## Cavia porcellus Anoctamin (ANO10)

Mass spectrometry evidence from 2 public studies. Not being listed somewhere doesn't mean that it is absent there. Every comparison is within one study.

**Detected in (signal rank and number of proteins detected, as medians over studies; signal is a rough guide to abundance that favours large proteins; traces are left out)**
- sclera	no. 1400 of 6100 (1 study)
- choroid	no. 3400 of 6700 (1 study)

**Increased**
- aortic constriction plus isoproterenol heart failure vs sham control [left ventricle free wall of guinea pig hearts]: 1.6x (n=4)